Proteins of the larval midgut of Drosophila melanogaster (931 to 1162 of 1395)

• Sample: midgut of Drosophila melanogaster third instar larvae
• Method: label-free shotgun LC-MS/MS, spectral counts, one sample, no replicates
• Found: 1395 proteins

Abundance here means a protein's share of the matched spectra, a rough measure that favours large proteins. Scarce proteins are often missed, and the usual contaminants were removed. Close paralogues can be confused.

| rank | gene | protein name | share (%) |
| --- | --- | --- | --- |
| 931 | HnRNP-K | Heterogeneous nuclear ribonucleoprotein K, isoform C | 0.027 |
| 932 | Gk1 | glycerol kinase | 0.027 |
| 933 | Mlc1 | Myosin alkali light chain 1, isoform D | 0.027 |
| 934 | crq | Protein croquemort | 0.027 |
| 935 | atl | Atlastin, isoform C | 0.027 |
| 936 | l(2)k09913 | Lethal (2) k09913, isoform F | 0.027 |
| 937 | Bsg | Basigin, isoform G | 0.027 |
| 938 | Vap33 | VAMP-associated protein of 33kDa ortholog A, isoform A | 0.027 |
| 939 | CG30022;CG30023 | Persulfide dioxygenase ETHE1, mitochondrial | 0.027 |
| 940 | CG2118 | CG2118, isoform B | 0.027 |
| 941 | Nup205 | Nuclear pore complex protein Nup205 | 0.027 |
| 942 | HDAC6 | Histone deacetylase 6 isoform C | 0.027 |
| 943 | Dmel\CG32483 | Retinoid-inducible serine carboxypeptidase | 0.027 |
| 944 | IleRS | Isoleucyl-tRNA synthetase, isoform A | 0.027 |
| 945 | GlyS | Glycogen [starch] synthase | 0.027 |
| 946 | PP2A-B' | PP2A-B', isoform Q | 0.027 |
| 947 | Pak3 | Pak3, isoform D | 0.027 |
| 948 | Stat92E | Signal transducer and activator of transcription | 0.027 |
| 949 | larp | La related protein, isoform G | 0.027 |
| 950 | NAT1 | NAT1, isoform D | 0.027 |
| 951 | Cyp6g1 | CYP6G1 | 0.027 |
| 952 | mtd | Mustard, isoform V | 0.027 |
| 953 | Nop60B | Nucleolar protein at 60B, isoform C | 0.027 |
| 954 | Apoltp | Apolipoprotein lipid transfer particle | 0.027 |
| 955 | CG4390 | S-formylglutathione hydrolase | 0.027 |
| 956 | Damm | Daydream | 0.027 |
| 957 | CG5721 | Armadillo repeat-containing protein 6 homolog | 0.027 |
| 958 | Vamp7 | Vesicle-associated membrane protein 7 | 0.027 |
| 959 | Ar4 | LD24696p | 0.027 |
| 960 | Hem | Membrane-associated protein Hem | 0.027 |
| 961 | Cyp6a14 | Probable cytochrome P450 6a14 | 0.027 |
| 962 | Prosalpha2 | Proteasome subunit alpha type-2 | 0.027 |
| 963 | Galphai | G protein alpha i subunit | 0.027 |
| 964 | p38b | Mitogen-activated protein kinase p38b | 0.027 |
| 965 | Dmel\CG32164 | Artemis, isoform B | 0.027 |
| 966 | eRF1 | Eukaryotic release factor 1, isoform H | 0.027 |
| 967 | Ndae1 | Anion exchange protein | 0.027 |
| 968 | RhoGAP68F | RE19853p | 0.027 |
| 969 | Nup358 | E3 SUMO-protein ligase RanBP2 | 0.027 |
| 970 | DmCG6512 | CG6512, isoform A | 0.027 |
| 971 | Mms19 | MMS19 nucleotide excision repair protein | 0.027 |
| 972 | Grasp65 | Grasp65 | 0.027 |
| 973 | Cpr64Ad | Cuticular protein 64Ad | 0.027 |
| 974 | Alg2 | Alpha-1,3/1,6-mannosyltransferase ALG2 | 0.027 |
| 975 | Gk2 | glycerol kinase | 0.027 |
| 976 | gas | carboxylesterase | 0.027 |
| 977 | Rala | small monomeric GTPase | 0.027 |
| 978 | Uch-L5 | Ubiquitin carboxyl-terminal hydrolase | 0.027 |
| 979 | CG4747 | CG4747, isoform C | 0.027 |
| 980 | Usp7 | Ubiquitin-specific protease 7, isoform C | 0.027 |
| 981 | Gapdh1 | Glyceraldehyde-3-phosphate dehydrogenase 1 | 0.027 |
| 982 | Sord1 | Sorbitol dehydrogenase | 0.027 |
| 983 | Jon25Bii | Jonah 25Bii, isoform A | 0.027 |
| 984 | Rac2 | Rac2, isoform B | 0.027 |
| 985 | COX7A | Cytochrome c oxidase subunit 7A, isoform B | 0.027 |
| 986 | GstS1 | Glutathione S transferase S1, isoform D | 0.027 |
| 987 | eff | Effete, isoform B | 0.027 |
| 988 | CG9512 | CG9512, isoform A | 0.027 |
| 989 | Acox57D-p | Acyl-coenzyme A oxidase | 0.027 |
| 990 | Tspo | GH02075p | 0.027 |
| 991 | Dmel\CG6834 | FI23918p1 | 0.027 |
| 992 | eEF5 | Eukaryotic translation initiation factor 5A | 0.027 |
| 993 | mRpL44 | Mitochondrial ribosomal protein L44 | 0.027 |
| 994 | Ero1L | Ero1-like protein | 0.027 |
| 995 | CG8858 | Proteasome-associated protein ECM29 homolog | 0.027 |
| 996 | Mccc2 | Probable methylcrotonoyl-CoA carboxylase beta chain, mitochondrial | 0.027 |
| 997 | CG15533 | Sphingomyelin phosphodiesterase | 0.027 |
| 998 | Dmel\CG10513 | GH13495p | 0.027 |
| 999 | vanin-like | Vanin-like protein 1 | 0.027 |
| 1000 | Ugt302C1 | GM04645p | 0.027 |
| 1001 | Dmel\CG16749 | RE08710p | 0.027 |
| 1002 | CG4598 | CG4598, isoform A | 0.027 |
| 1003 | Naglu | Alpha-N-acetylglucosaminidase | 0.027 |
| 1004 | LKRSDH | Lysine ketoglutarate reductase/saccharopine dehydrogenase, isoform A | 0.027 |
| 1005 | RpL34b | Large ribosomal subunit protein eL34 | 0.027 |
| 1006 | Mal-A4 | Maltase A4 | 0.022 |
| 1007 | RhoL | MIP16962p | 0.022 |
| 1008 | fau | Protein anoxia up-regulated | 0.022 |
| 1009 | Pak | p21-activated kinase, isoform F | 0.022 |
| 1010 | Alg-2 | Apoptosis-linked gene-2 | 0.022 |
| 1011 | Dmel\CG4734 | CUB domain-containing protein | 0.022 |
| 1012 | kappaTry | KappaTry | 0.022 |
| 1013 | CG42336 | Uncharacterized protein, isoform E | 0.022 |
| 1014 | Sec24AB | Sec24AB ortholog, isoform C | 0.022 |
| 1015 | ttm50 | Tiny tim 50, isoform B | 0.022 |
| 1016 | TpnC47D | GEO11920p1 | 0.022 |
| 1017 | Dmel\CG5112 | LD38433p | 0.022 |
| 1018 | alphaTry | Trypsin alpha | 0.022 |
| 1019 | Jon66Cii | trypsin | 0.022 |
| 1020 | Ahcy | Adenosylhomocysteinase | 0.022 |
| 1021 | CG4301 | Phospholipid-transporting ATPase | 0.022 |
| 1022 | CG13284-RB | MIP22165p | 0.022 |
| 1023 | CG9338 | UPAR/Ly6 domain-containing protein CG9338 | 0.022 |
| 1024 | CG3887 | CG3887, isoform B | 0.022 |
| 1025 | Tom40 | Translocase of outer membrane 40, isoform C | 0.022 |
| 1026 | Gmd | GDP-mannose 4,6 dehydratase | 0.022 |
| 1027 | Spp | SD07518p | 0.022 |
| 1028 | ND-B17.2 | NADH dehydrogenase [ubiquinone] 1 alpha subcomplex subunit 12 | 0.022 |
| 1029 | Uev1A | GEO06356p1 | 0.022 |
| 1030 | Dmel\CG6707 | CG6707, isoform B | 0.022 |
| 1031 | QIL1 | MICOS complex subunit MIC13 homolog QIL1 | 0.022 |
| 1032 | Dmel\CG5506 | LP12049p | 0.022 |
| 1033 | rho-4 | Rhomboid-like protein | 0.022 |
| 1034 | 13506 | FI23916p1 | 0.022 |
| 1035 | Tango5 | FI17817p1 | 0.022 |
| 1036 | CG2200 | CG2200, isoform B | 0.022 |
| 1037 | RpS5b | Small ribosomal subunit protein uS7B | 0.022 |
| 1038 | PGRP-LB | Peptidoglycan recognition protein LB, isoform D | 0.022 |
| 1039 | Dmel\CG45057 | Tubulin polymerization-promoting protein homolog | 0.022 |
| 1040 | CG5558 | GH27195p | 0.022 |
| 1041 | Dmel\CG11267 | 10 kDa heat shock protein, mitochondrial | 0.022 |
| 1042 | Oat | Ornithine aminotransferase, mitochondrial | 0.022 |
| 1043 | Dmel\CG15211 | RE01453p | 0.022 |
| 1044 | Fbp2 | Fat body protein 2, isoform B | 0.022 |
| 1045 | Grx3 | LD40224p | 0.022 |
| 1046 | CG2493 | CG2493, isoform A | 0.022 |
| 1047 | Dmel\CG11737 | RE12402p | 0.022 |
| 1048 | msn | Mitogen-activated protein kinase kinase kinase kinase | 0.022 |
| 1049 | Ras85D | Ras-like protein 1 | 0.022 |
| 1050 | RpS20 | Small ribosomal subunit protein uS10 | 0.022 |
| 1051 | roh | Reduction of Rh1, isoform A | 0.022 |
| 1052 | Dmel\CG10911 | RE12410p | 0.022 |
| 1053 | CG6337 | CG6337, isoform A | 0.022 |
| 1054 | ND-B14.7 | NADH dehydrogenase (Ubiquinone) B14.7 subunit | 0.022 |
| 1055 | Sec61beta | Protein transport protein Sec61 subunit beta | 0.022 |
| 1056 | CG33306 | CG33306 protein | 0.022 |
| 1057 | Marf | Transmembrane GTPase Marf | 0.022 |
| 1058 | Hmt-1 | Heavy metal tolerance factor 1 | 0.022 |
| 1059 | lqfR | Liquid facets-Related, isoform D | 0.022 |
| 1060 | CG31267 | Peptidase S1 domain-containing protein | 0.022 |
| 1061 | scramb1 | Phospholipid scramblase | 0.022 |
| 1062 | Grx5 | Glutaredoxin-related protein 5, mitochondrial | 0.022 |
| 1063 | CG18858 | Uncharacterized protein, isoform A | 0.022 |
| 1064 | EG:140G11.5 | CG3939, isoform A | 0.022 |
| 1065 | Lamp1 | Lysosome-associated membrane glycoprotein 5 | 0.022 |
| 1066 | Dmel\CG10514 | LP23833p | 0.022 |
| 1067 | LanB2 | Laminin B2, isoform B | 0.022 |
| 1068 | GstO2 | Glutathione S transferase O2, isoform B | 0.022 |
| 1069 | GlnRS | Probable glutamine--tRNA ligase | 0.022 |
| 1070 | CG8306 | Putative fatty acyl-CoA reductase CG8306 | 0.022 |
| 1071 | Dmel\CG6767 | CG6767, isoform F | 0.022 |
| 1072 | Tor | Target of rapamycin, isoform B | 0.022 |
| 1073 | Sps1 | Inactive selenide, water dikinase-like protein | 0.022 |
| 1074 | 128up | Guanylate binding protein 128up | 0.022 |
| 1075 | Rbp1 | RNA-binding protein 1 | 0.022 |
| 1076 | drk | Growth factor receptor-bound protein 2 | 0.022 |
| 1077 | Slh | Protein sly1 homolog | 0.022 |
| 1078 | CG1882 | CG1882, isoform A | 0.022 |
| 1079 | Tmem63 | Mechanosensitive cation channel Tmem63 | 0.022 |
| 1080 | Tsp42Ef | Tetraspanin | 0.022 |
| 1081 | CG5482 | Peptidylprolyl isomerase | 0.022 |
| 1082 | GstE9 | Glutathione S transferase E9 | 0.022 |
| 1083 | CG8230 | Dymeclin | 0.022 |
| 1084 | fray | Frayed, isoform A | 0.022 |
| 1085 | Lon | Lon protease homolog, mitochondrial | 0.022 |
| 1086 | AGO1 | Argonaute protein | 0.022 |
| 1087 | CG17691 | 2-oxoisovalerate dehydrogenase subunit beta, mitochondrial | 0.022 |
| 1088 | Dmel\CG1236 | Glyoxylate reductase/hydroxypyruvate reductase | 0.022 |
| 1089 | CG11980 | Uncharacterized protein, isoform B | 0.022 |
| 1090 | LysRS | Lysine--tRNA ligase | 0.022 |
| 1091 | ND-MLRQ | GEO09626p1 | 0.022 |
| 1092 | fmt | Fiery mountain, isoform B | 0.022 |
| 1093 | RpS21 | 40S ribosomal protein S21 | 0.022 |
| 1094 | Dmel\CG10051 | FXNA-like protease | 0.022 |
| 1095 | CG5174 | CG5174, isoform N | 0.022 |
| 1096 | Pmm45A | Phosphomannomutase 45A | 0.022 |
| 1097 | fbp | Fructose-1,6-bisphosphatase, isoform F | 0.022 |
| 1098 | CG3860 | Oxysterol-binding protein | 0.022 |
| 1099 | CG3107 | CG3107, isoform D | 0.022 |
| 1100 | Synd | Syndapin, isoform C | 0.022 |
| 1101 | Atg9 | Autophagy-related protein 9 | 0.022 |
| 1102 | clu | Protein clueless | 0.022 |
| 1103 | koi | Klaroid protein | 0.022 |
| 1104 | mod | Modulo, isoform C | 0.022 |
| 1105 | Mal-A6 | alpha-glucosidase | 0.022 |
| 1106 | eIF4B | Eukaryotic initiation factor 4B, isoform F | 0.022 |
| 1107 | Jon99Fi | Jonah 99Fi | 0.022 |
| 1108 | flw | Serine/threonine-protein phosphatase | 0.022 |
| 1109 | Psn | Presenilin | 0.022 |
| 1110 | ND-B16.6 | NADH dehydrogenase (Ubiquinone) B16.6 subunit, isoform A | 0.022 |
| 1111 | Gs1 | Glutamine synthetase | 0.022 |
| 1112 | Dmel\CG7611 | CG7611, isoform B | 0.022 |
| 1113 | Hrb87F | Heterogeneous nuclear ribonucleoprotein at 87F, isoform C | 0.022 |
| 1114 | Caf1-55 | Chromatin assembly factor 1, p55 subunit, isoform B | 0.022 |
| 1115 | Inx2 | Innexin | 0.022 |
| 1116 | PH4alphaPV | procollagen-proline 4-dioxygenase | 0.022 |
| 1117 | Snx6 | Sorting nexin 6, isoform B | 0.022 |
| 1118 | SrpRalpha | Signal recognition particle receptor subunit alpha homolog | 0.022 |
| 1119 | CG10178 | UDP-glucuronosyltransferase | 0.022 |
| 1120 | CG4592-RA | CG4592, isoform A | 0.022 |
| 1121 | nop5 | Nucleolar protein 58 | 0.022 |
| 1122 | CG5828 | CG5828, isoform A | 0.022 |
| 1123 | RpL35A | Large ribosomal subunit protein eL33 | 0.022 |
| 1124 | CG11912 | Peptidase S1 domain-containing protein | 0.022 |
| 1125 | TM9SF4 | Transmembrane 9 superfamily member | 0.022 |
| 1126 | Dmel\CG10467 | Aldose 1-epimerase | 0.022 |
| 1127 | Pex3 | Peroxisomal biogenesis factor 3 | 0.022 |
| 1128 | TSG101 | Tumor suppressor protein 101 | 0.022 |
| 1129 | Dmel\CG6839 | DNA/RNA non-specific endonuclease domain-containing protein | 0.022 |
| 1130 | CG7322 | CG7322, isoform A | 0.022 |
| 1131 | Dmel\CG9903 | P3 protein | 0.022 |
| 1132 | CG8128 | CG8128, isoform A | 0.022 |
| 1133 | CG6299 | CG6299, isoform A | 0.022 |
| 1134 | ND-B18 | NADH dehydrogenase [ubiquinone] 1 beta subcomplex subunit 7 | 0.022 |
| 1135 | Dmel\CG1309 | GH07444p | 0.022 |
| 1136 | CPT2 | Carnitine palmitoyltransferase 2 | 0.022 |
| 1137 | Dmel\CG3663 | Isochorismatase domain-containing protein 1 | 0.022 |
| 1138 | CT15357 | RE54577p | 0.022 |
| 1139 | wdp | Protein windpipe | 0.022 |
| 1140 | p115 | General vesicular transport factor p115 | 0.022 |
| 1141 | Fundc1 | RE45833p | 0.022 |
| 1142 | Ccs | Superoxide dismutase | 0.022 |
| 1143 | Dmel\CG10211 | LD42267p | 0.022 |
| 1144 | CG6733 | Aminoacylase | 0.022 |
| 1145 | Dmel\CG10413 | Solute carrier family 12 member 9 | 0.022 |
| 1146 | pont | RuvB-like helicase 1 | 0.022 |
| 1147 | Dmel\CG7900 | Amidase domain-containing protein | 0.022 |
| 1148 | twf | Twinfilin | 0.022 |
| 1149 | CG8066 | CG8066, isoform A | 0.022 |
| 1150 | CG6218 | CG6218, isoform A | 0.022 |
| 1151 | bor | ATPase family AAA domain-containing protein 3A homolog | 0.022 |
| 1152 | Dmel\CG4362 | LP24064p | 0.022 |
| 1153 | Dmel\CG10877 | LP04613p | 0.022 |
| 1154 | Gclm | GCS light chain | 0.022 |
| 1155 | GstD9 | Glutathione S transferase D9, isoform A | 0.022 |
| 1156 | CG31098 | CHK kinase-like domain-containing protein | 0.022 |
| 1157 | CG9259-RA | CG9259, isoform A | 0.022 |
| 1158 | wdb | Serine/threonine protein phosphatase 2A regulatory subunit | 0.022 |
| 1159 | CG17544-RA | Acyl-coenzyme A oxidase | 0.022 |
| 1160 | fon | Fondue, isoform B | 0.022 |
| 1161 | Hykk | Hydroxylysine kinase | 0.022 |
| 1162 | unc-45 | FI21225p1 | 0.022 |